**Arabidopsis thaliana At1g53760 (thale cress) hypothetical protein**

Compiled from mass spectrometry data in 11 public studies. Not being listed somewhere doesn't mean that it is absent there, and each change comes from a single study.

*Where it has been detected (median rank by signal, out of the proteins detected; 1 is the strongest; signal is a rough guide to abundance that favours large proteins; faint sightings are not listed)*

- embryo	rank 640 of 1900 (1 study)
- whole plant	rank 2200 of 4300 (2 studies, 2000 to 2300)
- seedling	rank 2300 of 4300 (3 studies, 2000 to 3000)
- root	rank 3300 of 7100 (4 studies, 1800 to 5100)
- cell suspension culture	rank 2800 of 4800 (1 study)

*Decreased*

- seedlings of Arabidopsis thaliana Col-0 | 150 mM NaCl for 2 days vs untreated, in Col-0 | 1.6x (n=3)